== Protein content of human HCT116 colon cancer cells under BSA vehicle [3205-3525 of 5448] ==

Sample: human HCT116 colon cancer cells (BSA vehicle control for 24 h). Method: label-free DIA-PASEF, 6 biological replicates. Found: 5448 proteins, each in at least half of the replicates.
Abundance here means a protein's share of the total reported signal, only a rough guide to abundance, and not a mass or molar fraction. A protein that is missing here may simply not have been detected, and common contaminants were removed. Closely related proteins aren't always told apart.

rank,symbol,accession,protein name,share (ppm),found in
3205,HERC4,Q5GLZ8,Probable E3 ubiquitin-protein ligase HERC4,34,6/6
3206,TEX10,Q9NXF1,Testis-expressed protein 10,33,6/6
3207,PNISR,Q8TF01,Arginine/serine-rich protein PNISR,33,5/6
3208,CRNKL1,Q9BZJ0,Crooked neck-like protein 1,33,6/6
3209,TRAPPC1,Q9Y5R8,Trafficking protein particle complex subunit 1,33,6/6
3210,KIAA2013,Q8IYS2,Uncharacterized protein KIAA2013,33,6/6
3211,UBE3C,Q15386,Ubiquitin-protein ligase E3C,33,6/6
3212,LZTFL1,Q9NQ48,Leucine zipper transcription factor-like protein 1,33,6/6
3213,COMMD4,Q9H0A8,COMM domain-containing protein 4,33,6/6
3214,WNK1,Q9H4A3,Serine/threonine-protein kinase WNK1,33,6/6
3215,SCP2,P22307,Sterol carrier protein 2,33,6/6
3216,LDLR,P01130,Low-density lipoprotein receptor,33,6/6
3217,HMBS,P08397,Porphobilinogen deaminase,33,6/6
3218,YTHDC1,Q96MU7,YTH domain-containing protein 1,33,6/6
3219,FOXRED1,Q96CU9,FAD-dependent oxidoreductase domain-containing protein 1,33,6/6
3220,POLA1,P09884,DNA polymerase alpha catalytic subunit,33,6/6
3221,NIPBL,Q6KC79,Nipped-B-like protein,33,6/6
3222,NSD2,O96028,Histone-lysine N-methyltransferase NSD2,33,6/6
3223,ATG9A,Q7Z3C6,Autophagy-related protein 9A,33,6/6
3224,BPHL,Q86WA6,Serine hydrolase BPHL,33,6/6
3225,NIP7,Q9Y221,60S ribosome subunit biogenesis protein NIP7 homolog,33,6/6
3226,SHC1,P29353,SHC-transforming protein 1,33,6/6
3227,SUZ12,Q15022,Polycomb protein SUZ12,33,6/6
3228,TOP3A,Q13472,DNA topoisomerase 3-alpha,33,6/6
3229,IFT56,A0AVF1,Intraflagellar transport protein 56,33,6/6
3230,TCF7L2,Q9NQB0,Transcription factor 7-like 2,33,6/6
3231,PRC1,O43663,Protein regulator of cytokinesis 1,33,6/6
3232,SCAF8,Q9UPN6,SR-related and CTD-associated factor 8,33,6/6
3233,HINT2,Q9BX68,Adenosine 5'-monophosphoramidase HINT2,33,6/6
3234,SRPK2,P78362,SRSF protein kinase 2,33,6/6
3235,MRPL51,Q4U2R6,Large ribosomal subunit protein mL51,33,6/6
3236,ARL5B,Q96KC2,ADP-ribosylation factor-like protein 5B,33,6/6
3237,MTIF2,P46199,"Translation initiation factor IF-2, mitochondrial",33,6/6
3238,EHHADH,Q08426,Peroxisomal bifunctional enzyme,33,6/6
3239,MFGE8,Q08431,Lactadherin,33,3/6
3240,ISY1,Q9ULR0,Pre-mRNA-splicing factor ISY1 homolog,33,6/6
3241,ASMTL,O95671,Probable bifunctional dTTP/UTP pyrophosphatase/methyltransferase protein,33,6/6
3242,AP1S3,Q96PC3,AP-1 complex subunit sigma-3,33,6/6
3243,INTS14,Q96SY0,Integrator complex subunit 14,33,6/6
3244,SPOUT1,Q5T280,28S rRNA (uridine-N(3))-methyltransferase,33,6/6
3245,LUZP1,Q86V48,Leucine zipper protein 1,33,6/6
3246,PDCD2,Q16342,Programmed cell death protein 2,33,6/6
3247,CTDSP1,Q9GZU7,Carboxy-terminal domain RNA polymerase II polypeptide A small phosphatase 1,33,6/6
3248,PHRF1,Q9P1Y6,PHD and RING finger domain-containing protein 1,33,6/6
3249,RPF1,Q9H9Y2,Ribosome production factor 1,33,6/6
3250,NGDN,Q8NEJ9,Neuroguidin,33,6/6
3251,DNAJB14,Q8TBM8,DnaJ homolog subfamily B member 14,33,6/6
3252,CAPN7,Q9Y6W3,Calpain-7,33,6/6
3253,PEX5,P50542,Peroxisomal targeting signal 1 receptor,33,6/6
3254,CC2D1B,Q5T0F9,Coiled-coil and C2 domain-containing protein 1B,33,6/6
3255,SMYD3,Q9H7B4,Histone-lysine N-methyltransferase SMYD3,32,6/6
3256,AGO2,Q9UKV8,Protein argonaute-2,32,6/6
3257,DCTD,P32321,Deoxycytidylate deaminase,32,6/6
3258,SPTY2D1,Q68D10,Protein SPT2 homolog,32,6/6
3259,AFDN,P55196,Afadin,32,6/6
3260,LEMD3,Q9Y2U8,Inner nuclear membrane protein Man1,32,6/6
3261,COPS7B,Q9H9Q2,COP9 signalosome complex subunit 7b,32,6/6
3262,TAGLN,Q01995,Transgelin,32,6/6
3263,MRPS30,Q9NP92,Large ribosomal subunit protein mL65,32,6/6
3264,NFYC,Q13952,Nuclear transcription factor Y subunit gamma,32,6/6
3265,RIN1,Q13671,Ras and Rab interactor 1,32,5/6
3266,CDK6,Q00534,Cyclin-dependent kinase 6,32,6/6
3267,GPN1,Q9HCN4,GPN-loop GTPase 1,32,6/6
3268,NECAP2,Q9NVZ3,Adaptin ear-binding coat-associated protein 2,32,6/6
3269,GOLM2,Q6P4E1,Protein GOLM2,32,6/6
3270,PAK1,Q13153,Serine/threonine-protein kinase PAK 1,32,6/6
3271,URI1,O94763,Unconventional prefoldin RPB5 interactor 1,32,6/6
3272,UNC119B,A6NIH7,Protein unc-119 homolog B,32,6/6
3273,YY1,P25490,Transcriptional repressor protein YY1,32,6/6
3274,SNX12,Q9UMY4,Sorting nexin-12,32,6/6
3275,XPNPEP3,Q9NQH7,Xaa-Pro aminopeptidase 3,32,6/6
3276,EXOC1,Q9NV70,Exocyst complex component 1,32,6/6
3277,TMBIM6,P55061,Bax inhibitor 1,32,6/6
3278,EXOC5,O00471,Exocyst complex component 5,32,6/6
3279,GLA,P06280,Alpha-galactosidase A,32,6/6
3280,GOLPH3L,Q9H4A5,Golgi phosphoprotein 3-like,32,6/6
3281,ANKRD17,O75179,Ankyrin repeat domain-containing protein 17,32,6/6
3282,CCNT1,O60563,Cyclin-T1,32,6/6
3283,EXOC7,Q9UPT5,Exocyst complex component 7,32,6/6
3284,LNPEP,Q9UIQ6,Leucyl-cystinyl aminopeptidase,32,6/6
3285,NECAP1,Q8NC96,Adaptin ear-binding coat-associated protein 1,32,6/6
3286,HMOX1,P09601,Heme oxygenase 1,32,6/6
3287,BCAR1,P56945,Breast cancer anti-estrogen resistance protein 1,32,6/6
3288,ATPAF2,Q8N5M1,ATP synthase mitochondrial F1 complex assembly factor 2,32,6/6
3289,YIPF3,Q9GZM5,Protein YIPF3,32,6/6
3290,PLCG2,P16885,"1-phosphatidylinositol 4,5-bisphosphate phosphodiesterase gamma-2",32,6/6
3291,EYA3,Q99504,Protein phosphatase EYA3,32,6/6
3292,ORMDL2,Q53FV1,ORM1-like protein 2,32,6/6
3293,WDFY1,Q8IWB7,WD repeat and FYVE domain-containing protein 1,32,6/6
3294,EXT2,Q93063,Exostosin-2,32,6/6
3295,HMGA2,P52926,High mobility group protein HMGI-C,32,6/6
3296,FKBP8,Q14318,Peptidyl-prolyl cis-trans isomerase FKBP8,32,6/6
3297,RBM7,Q9Y580,RNA-binding protein 7,32,6/6
3298,NQO2,P16083,Ribosyldihydronicotinamide dehydrogenase [quinone],32,6/6
3299,RFC1,P35251,Replication factor C subunit 1,32,6/6
3300,CPNE7,Q9UBL6,Copine-7,32,6/6
3301,KEAP1,Q14145,Kelch-like ECH-associated protein 1,32,6/6
3302,TM9SF1,O15321,Transmembrane 9 superfamily member 1,32,6/6
3303,MTMR1,Q13613,Phosphatidylinositol-3-phosphate phosphatase MTMR1,32,6/6
3304,NUP62,P37198,Nuclear pore glycoprotein p62,31,6/6
3305,DBI,P07108,Acyl-CoA-binding protein,31,6/6
3306,VPS13C,Q709C8,Intermembrane lipid transfer protein VPS13C,31,6/6
3307,DHX36,Q9H2U1,ATP-dependent DNA/RNA helicase DHX36,31,6/6
3308,NECTIN2,Q92692,Nectin-2,31,6/6
3309,SPEN,Q96T58,Msx2-interacting protein,31,6/6
3310,PHAX,Q9H814,Phosphorylated adapter RNA export protein,31,6/6
3311,BANF1,O75531,Barrier-to-autointegration factor,31,6/6
3312,CIP2A,Q8TCG1,Protein CIP2A,31,6/6
3313,MRPL40,Q9NQ50,Large ribosomal subunit protein mL40,31,6/6
3314,WDR33,Q9C0J8,pre-mRNA 3' end processing protein WDR33,31,6/6
3315,ALKBH5,Q6P6C2,RNA demethylase ALKBH5,31,6/6
3316,UGGT2,Q9NYU1,UDP-glucose:glycoprotein glucosyltransferase 2,31,6/6
3317,MAVS,Q7Z434,Mitochondrial antiviral-signaling protein,31,6/6
3318,ANAPC4,Q9UJX5,Anaphase-promoting complex subunit 4,31,6/6
3319,CLPTM1L,Q96KA5,Lipid scramblase CLPTM1L,31,6/6
3320,TSEN54,Q7Z6J9,tRNA-splicing endonuclease subunit Sen54,31,6/6
3321,TPBG,Q13641,Trophoblast glycoprotein,31,6/6
3322,PTRH2,Q9Y3E5,"Peptidyl-tRNA hydrolase 2, mitochondrial",31,6/6
3323,NTPCR,Q9BSD7,Cancer-related nucleoside-triphosphatase,31,6/6
3324,TMEM11,P17152,"Transmembrane protein 11, mitochondrial",31,6/6
3325,DUS3L,Q96G46,tRNA-dihydrouridine(47) synthase [NAD(P)(+)]-like,31,6/6
3326,NCOA5,Q9HCD5,Nuclear receptor coactivator 5,31,6/6
3327,TDP2,O95551,Tyrosyl-DNA phosphodiesterase 2,31,6/6
3328,DOCK9,Q9BZ29,Dedicator of cytokinesis protein 9,31,6/6
3329,METTL5,Q9NRN9,rRNA N(6)-adenosine-methyltransferase METTL5,31,6/6
3330,PRORP,O15091,Mitochondrial ribonuclease P catalytic subunit,31,6/6
3331,TBCE,Q15813,Tubulin-specific chaperone E,31,6/6
3332,OSBPL9,Q96SU4,Oxysterol-binding protein-related protein 9,31,6/6
3333,MBNL2,Q5VZF2,Muscleblind-like protein 2,31,6/6
3334,ARHGEF12,Q9NZN5,Rho guanine nucleotide exchange factor 12,31,6/6
3335,TENT4B,Q8NDF8,Terminal nucleotidyltransferase 4B,31,6/6
3336,ZNF629,Q9UEG4,Zinc finger protein 629,31,6/6
3337,COG1,Q8WTW3,Conserved oligomeric Golgi complex subunit 1,31,6/6
3338,PPIP5K2,O43314,Inositol hexakisphosphate and diphosphoinositol-pentakisphosphate kinase 2,31,6/6
3339,CIBAR1,A1XBS5,CBY1-interacting BAR domain-containing protein 1,31,6/6
3340,SNX17,Q15036,Sorting nexin-17,31,6/6
3341,FDFT1,P37268,Squalene synthase,31,6/6
3342,TMEM165,Q9HC07,Putative divalent cation/proton antiporter TMEM165,31,6/6
3343,HEATR3,Q7Z4Q2,HEAT repeat-containing protein 3,31,6/6
3344,STAT3,P40763,Signal transducer and activator of transcription 3,31,6/6
3345,GLB1,P16278,Beta-galactosidase,31,6/6
3346,OCRL,Q01968,Inositol polyphosphate 5-phosphatase OCRL,31,6/6
3347,SP100,P23497,Nuclear autoantigen Sp-100,31,6/6
3348,DUS2,Q9NX74,tRNA-dihydrouridine(20) synthase [NAD(P)+]-like,31,6/6
3349,PTPRF,P10586,Receptor-type tyrosine-protein phosphatase F,31,6/6
3350,STXBP4,Q6ZWJ1,Syntaxin-binding protein 4,31,6/6
3351,NFATC2IP,Q8NCF5,NFATC2-interacting protein,31,6/6
3352,MED16,Q9Y2X0,Mediator of RNA polymerase II transcription subunit 16,31,6/6
3353,SLC37A4,O43826,Glucose-6-phosphate exchanger SLC37A4,31,6/6
3354,TJP2,Q9UDY2,Tight junction protein 2,31,6/6
3355,PTPRG,P23470,Receptor-type tyrosine-protein phosphatase gamma,31,6/6
3356,SYT1,P21579,Synaptotagmin-1,31,6/6
3357,USP13,Q92995,Ubiquitin carboxyl-terminal hydrolase 13,31,6/6
3358,CPVL,Q9H3G5,Probable serine carboxypeptidase CPVL,31,6/6
3359,FPGS,Q05932,"Folylpolyglutamate synthase, mitochondrial",31,6/6
3360,TTI1,O43156,TELO2-interacting protein 1 homolog,31,6/6
3361,FBXL18,Q96ME1,F-box/LRR-repeat protein 18,30,6/6
3362,TXNDC9,O14530,Thioredoxin domain-containing protein 9,30,6/6
3363,COG6,Q9Y2V7,Conserved oligomeric Golgi complex subunit 6,30,6/6
3364,TPMT,P51580,Thiopurine S-methyltransferase,30,6/6
3365,WDR70,Q9NW82,WD repeat-containing protein 70,30,6/6
3366,DGLUCY,Q7Z3D6,"D-glutamate cyclase, mitochondrial",30,6/6
3367,OGFOD3,Q6PK18,2-oxoglutarate and iron-dependent oxygenase domain-containing protein 3,30,6/6
3368,IFIT5,Q13325,Interferon-induced protein with tetratricopeptide repeats 5,30,6/6
3369,TP53I3,Q53FA7,Quinone oxidoreductase PIG3,30,6/6
3370,PUS3,Q9BZE2,tRNA pseudouridine(38/39) synthase,30,4/6
3371,OTUD7B,Q6GQQ9,OTU domain-containing protein 7B,30,5/6
3372,MTA3,Q9BTC8,Metastasis-associated protein MTA3,30,6/6
3373,SCYL1,Q96KG9,N-terminal kinase-like protein,30,6/6
3374,METTL1,Q9UBP6,tRNA (guanine-N(7)-)-methyltransferase,30,6/6
3375,ASF1A,Q9Y294,Histone chaperone ASF1A,30,6/6
3376,LSS,P48449,Lanosterol synthase,30,6/6
3377,MAPT,P10636,Microtubule-associated protein tau,30,6/6
3378,DUS1L,Q6P1R4,tRNA-dihydrouridine(16/17) synthase [NAD(P)(+)]-like,30,6/6
3379,KDM2A,Q9Y2K7,Lysine-specific demethylase 2A,30,6/6
3380,LAMB1,P07942,Laminin subunit beta-1,30,6/6
3381,PPM1B,O75688,Protein phosphatase 1B,30,6/6
3382,RFK,Q969G6,Riboflavin kinase,30,6/6
3383,YAP1,P46937,Transcriptional coactivator YAP1,30,6/6
3384,MRM1,Q6IN84,"rRNA methyltransferase 1, mitochondrial",30,6/6
3385,RBM19,Q9Y4C8,Probable RNA-binding protein 19,30,6/6
3386,MRPL23,Q16540,Large ribosomal subunit protein uL23m,30,6/6
3387,CCNC,P24863,Cyclin-C,30,6/6
3388,SLC44A2,Q8IWA5,Choline transporter-like protein 2,30,6/6
3389,IKBIP,Q70UQ0,Inhibitor of nuclear factor kappa-B kinase-interacting protein,30,6/6
3390,ARMC6,Q6NXE6,Armadillo repeat-containing protein 6,30,6/6
3391,L2HGDH,Q9H9P8,"L-2-hydroxyglutarate dehydrogenase, mitochondrial",30,6/6
3392,NUSAP1,Q9BXS6,Nucleolar and spindle-associated protein 1,30,6/6
3393,NEDD1,Q8NHV4,Protein NEDD1,30,6/6
3394,ARRB2,P32121,Beta-arrestin-2,30,6/6
3395,METTL14,Q9HCE5,N(6)-adenosine-methyltransferase non-catalytic subunit METTL14,30,6/6
3396,TRIM21,P19474,E3 ubiquitin-protein ligase TRIM21,30,6/6
3397,NAA35,Q5VZE5,"N-alpha-acetyltransferase 35, NatC auxiliary subunit",30,6/6
3398,EPS15,P42566,Epidermal growth factor receptor substrate 15,30,6/6
3399,PUM2,Q8TB72,Pumilio homolog 2,30,6/6
3400,CCNL1,Q9UK58,Cyclin-L1,30,6/6
3401,HEBP2,Q9Y5Z4,Heme-binding protein 2,30,6/6
3402,NMRAL1,Q9HBL8,NmrA-like family domain-containing protein 1,30,6/6
3403,SH3BGRL3,Q9H299,SH3 domain-binding glutamic acid-rich-like protein 3,30,6/6
3404,MKNK1,Q9BUB5,MAP kinase-interacting serine/threonine-protein kinase 1,30,6/6
3405,GTF2A1,P52655,Transcription initiation factor IIA subunit 1,30,6/6
3406,NEDD4,P46934,E3 ubiquitin-protein ligase NEDD4,30,6/6
3407,CDC23,Q9UJX2,Cell division cycle protein 23 homolog,30,6/6
3408,B4GALT1,P15291,"Beta-1,4-galactosyltransferase 1",30,6/6
3409,EEA1,Q15075,Early endosome antigen 1,29,6/6
3410,ATR,Q13535,Serine/threonine-protein kinase ATR,29,6/6
3411,RPS6KA3,P51812,Ribosomal protein S6 kinase alpha-3,29,6/6
3412,RIPK2,O43353,Receptor-interacting serine/threonine-protein kinase 2,29,6/6
3413,TMED1,Q13445,Transmembrane emp24 domain-containing protein 1,29,6/6
3414,CCNK,O75909,Cyclin-K,29,6/6
3415,ZWINT,O95229,Outer kinetochore KNL1 complex subunit ZWINT,29,5/6
3416,DIRAS1,O95057,GTP-binding protein Di-Ras1,29,6/6
3417,COQ8B,Q96D53,"Atypical kinase COQ8B, mitochondrial",29,6/6
3418,PHLDB2,Q86SQ0,Pleckstrin homology-like domain family B member 2,29,6/6
3419,COIL,P38432,Coilin,29,6/6
3420,ZMAT2,Q96NC0,Zinc finger matrin-type protein 2,29,6/6
3421,HMMR,O75330,Hyaluronan mediated motility receptor,29,6/6
3422,HSPA12A,O43301,Heat shock 70 kDa protein 12A,29,6/6
3423,KAT8,Q9H7Z6,Histone acetyltransferase KAT8,29,6/6
3424,NDC80,O14777,Kinetochore protein NDC80 homolog,29,6/6
3425,PAPSS2,O95340,Bifunctional 3'-phosphoadenosine 5'-phosphosulfate synthase 2,29,6/6
3426,PICALM,Q13492,Phosphatidylinositol-binding clathrin assembly protein,29,6/6
3427,FAM136A,Q96C01,Protein FAM136A,29,6/6
3428,PEA15,Q15121,Astrocytic phosphoprotein PEA-15,29,6/6
3429,GALNT2,Q10471,Polypeptide N-acetylgalactosaminyltransferase 2,29,6/6
3430,HOOK2,Q96ED9,Protein Hook homolog 2,29,6/6
3431,CIAO1,O76071,Probable cytosolic iron-sulfur protein assembly protein CIAO1,29,6/6
3432,SRFBP1,Q8NEF9,Serum response factor-binding protein 1,29,6/6
3433,NOL9,Q5SY16,Polynucleotide 5'-hydroxyl-kinase NOL9,29,6/6
3434,PRNP,P04156,Major prion protein,29,6/6
3435,FYTTD1,Q96QD9,UAP56-interacting factor,29,6/6
3436,SEC24D,O94855,Protein transport protein Sec24D,29,6/6
3437,NUF2,Q9BZD4,Kinetochore protein Nuf2,29,6/6
3438,NUCKS1,Q9H1E3,Nuclear ubiquitous casein and cyclin-dependent kinase substrate 1,29,6/6
3439,CCNH,P51946,Cyclin-H,29,6/6
3440,EDC3,Q96F86,Enhancer of mRNA-decapping protein 3,29,6/6
3441,LONP2,Q86WA8,"Lon protease homolog 2, peroxisomal",29,6/6
3442,USP19,O94966,Ubiquitin carboxyl-terminal hydrolase 19,29,6/6
3443,WASH3P/WASH2P,C4AMC7,Putative WAS protein family homolog 3,29,6/6
3444,PPP2R5A,Q15172,Serine/threonine-protein phosphatase 2A 56 kDa regulatory subunit alpha isoform,29,6/6
3445,PPP4R2,Q9NY27,Serine/threonine-protein phosphatase 4 regulatory subunit 2,29,6/6
3446,ATG5,Q9H1Y0,Autophagy protein 5,29,6/6
3447,CASK,O14936,Peripheral plasma membrane protein CASK,29,6/6
3448,ARL6IP1,Q15041,ADP-ribosylation factor-like protein 6-interacting protein 1,29,6/6
3449,ERBIN,Q96RT1,Erbin,29,6/6
3450,EHBP1L1,Q8N3D4,EH domain-binding protein 1-like protein 1,29,6/6
3451,SH3BP4,Q9P0V3,SH3 domain-binding protein 4,29,6/6
3452,SLC30A7,Q8NEW0,Zinc transporter 7,29,6/6
3453,R3HDM1,Q15032,R3H domain-containing protein 1,29,4/6
3454,SPIN1,Q9Y657,Spindlin-1,29,6/6
3455,TRIP11,Q15643,Thyroid receptor-interacting protein 11,29,6/6
3456,HACL1,Q9UJ83,2-hydroxyacyl-CoA lyase 1,29,6/6
3457,TAF15,Q92804,TATA-binding protein-associated factor 2N,29,6/6
3458,MEN1,O00255,Menin,29,6/6
3459,CDCA8,Q53HL2,Borealin,29,6/6
3460,FRMD8,Q9BZ67,FERM domain-containing protein 8,28,6/6
3461,PURA,Q00577,Transcriptional activator protein Pur-alpha,28,6/6
3462,SEPTIN8,Q92599,Septin-8,28,6/6
3463,VPS53,Q5VIR6,Vacuolar protein sorting-associated protein 53 homolog,28,6/6
3464,RUSC1,Q9BVN2,AP-4 complex accessory subunit RUSC1,28,6/6
3465,SH3BGRL,O75368,Adapter SH3BGRL,28,5/6
3466,PPIE,Q9UNP9,Peptidyl-prolyl cis-trans isomerase E,28,6/6
3467,ACAA1,P09110,"3-ketoacyl-CoA thiolase, peroxisomal",28,6/6
3468,TTC5,Q8N0Z6,Tetratricopeptide repeat protein 5,28,6/6
3469,AUP1,Q9Y679,Lipid droplet-regulating VLDL assembly factor AUP1,28,6/6
3470,ASH2L,Q9UBL3,Set1/Ash2 histone methyltransferase complex subunit ASH2,28,6/6
3471,ANKRD40,Q6AI12,Ankyrin repeat domain-containing protein 40,28,6/6
3472,ATXN3,P54252,Ataxin-3,28,6/6
3473,HMGN1,P05114,Non-histone chromosomal protein HMG-14,28,6/6
3474,PAXX,Q9BUH6,Protein PAXX,28,6/6
3475,PRKRA,O75569,Interferon-inducible double-stranded RNA-dependent protein kinase activator A,28,6/6
3476,TRIOBP,Q9H2D6,TRIO and F-actin-binding protein,28,6/6
3477,LIPA,P38571,Lysosomal acid lipase/cholesteryl ester hydrolase,28,6/6
3478,THOC1,Q96FV9,THO complex subunit 1,28,6/6
3479,SELENOH,Q8IZQ5,Selenoprotein H,28,6/6
3480,IRF2BP1,Q8IU81,Interferon regulatory factor 2-binding protein 1,28,6/6
3481,SBF1,O95248,Myotubularin-related protein 5,28,6/6
3482,ALG1,Q9BT22,Chitobiosyldiphosphodolichol beta-mannosyltransferase,28,6/6
3483,FAR1,Q8WVX9,Fatty acyl-CoA reductase 1,28,6/6
3484,SETX,Q7Z333,Probable helicase senataxin,28,6/6
3485,CERT1,Q9Y5P4,Ceramide transfer protein,28,6/6
3486,TAF5,Q15542,Transcription initiation factor TFIID subunit 5,28,6/6
3487,AUH,Q13825,"Methylglutaconyl-CoA hydratase, mitochondrial",28,6/6
3488,TSSC4,Q9Y5U2,U5 small nuclear ribonucleoprotein TSSC4,28,6/6
3489,RBFOX2,O43251,RNA binding protein fox-1 homolog 2,28,6/6
3490,NFRKB,Q6P4R8,Nuclear factor related to kappa-B-binding protein,28,5/6
3491,PFDN1,O60925,Prefoldin subunit 1,28,6/6
3492,YIPF6,Q96EC8,Protein YIPF6,28,6/6
3493,FHOD1,Q9Y613,FH1/FH2 domain-containing protein 1,28,6/6
3494,RSRC2,Q7L4I2,Arginine/serine-rich coiled-coil protein 2,28,6/6
3495,ZNF346,Q9UL40,Zinc finger protein 346,28,4/6
3496,DNAAF10,Q96MX6,Dynein axonemal assembly factor 10,28,6/6
3497,MAP7D1,Q3KQU3,MAP7 domain-containing protein 1,28,6/6
3498,POGZ,Q7Z3K3,Pogo transposable element with ZNF domain,28,6/6
3499,WDR76,Q9H967,WD repeat-containing protein 76,28,6/6
3500,IFRD2,Q12894,Interferon-related developmental regulator 2,28,6/6
3501,STX18,Q9P2W9,Syntaxin-18,28,6/6
3502,MOCS3,O95396,Adenylyltransferase and sulfurtransferase MOCS3,28,6/6
3503,CNOT7,Q9UIV1,CCR4-NOT transcription complex subunit 7,28,6/6
3504,SFSWAP,Q12872,"Splicing factor, suppressor of white-apricot homolog",28,6/6
3505,ENY2,Q9NPA8,Transcription and mRNA export factor ENY2,28,6/6
3506,PIAS2,O75928,E3 SUMO-protein ligase PIAS2,28,6/6
3507,FLOT1,O75955,Flotillin-1,28,6/6
3508,PXN,P49023,Paxillin,28,6/6
3509,MAPK9,P45984,Mitogen-activated protein kinase 9,28,6/6
3510,KNTC1,P50748,Kinetochore-associated protein 1,28,6/6
3511,PLBD2,Q8NHP8,Putative phospholipase B-like 2,28,6/6
3512,CHPF,Q8IZ52,Chondroitin sulfate synthase 2,28,6/6
3513,NCDN,Q9UBB6,Neurochondrin,28,6/6
3514,CHMP6,Q96FZ7,Charged multivesicular body protein 6,28,6/6
3515,TRIM26,Q12899,Tripartite motif-containing protein 26,28,6/6
3516,RIDA,P52758,2-iminobutanoate/2-iminopropanoate deaminase,28,6/6
3517,LPCAT3,Q6P1A2,Lysophospholipid acyltransferase 5,27,6/6
3518,SEC24B,O95487,Protein transport protein Sec24B,27,6/6
3519,PBRM1,Q86U86,Protein polybromo-1,27,6/6
3520,SNAPIN,O95295,SNARE-associated protein Snapin,27,6/6
3521,ANAPC1,Q9H1A4,Anaphase-promoting complex subunit 1,27,6/6
3522,MGST1,P10620,Microsomal glutathione S-transferase 1,27,6/6
3523,SH3GLB2,Q9NR46,Endophilin-B2,27,6/6
3524,TOX4,O94842,TOX high mobility group box family member 4,27,6/6
3525,ARHGEF10,O15013,Rho guanine nucleotide exchange factor 10,27,6/6